# Vitis vinifera VIT_07s0031g02560, RCC1-like domain-containing protein [D7SWF9]

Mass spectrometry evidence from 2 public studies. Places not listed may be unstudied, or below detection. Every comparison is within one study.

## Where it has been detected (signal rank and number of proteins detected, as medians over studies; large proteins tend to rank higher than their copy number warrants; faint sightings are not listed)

- leaf petiole | no. 460 of 3900 (1 study)
- leaf petiole (Vitis vinifera with Grapevine red blotch virus) | no. 470 of 4000 (1 study)
- young leaf | no. 520 of 2400 (1 study)
- young leaf (Vitis vinifera with Grapevine red blotch virus) | no. 550 of 2400 (1 study)
- leaf | no. 800 of 2900 (1 study)
- berry mesocarp | no. 550 of 1400 (1 study)
- leaf (Vitis vinifera with Grapevine red blotch virus) | no. 820 of 3000 (1 study)

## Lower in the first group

- veraison vs pre-veraison, in berry mesocarp of Niagara Rosada grapevine: 2.1× (n=3)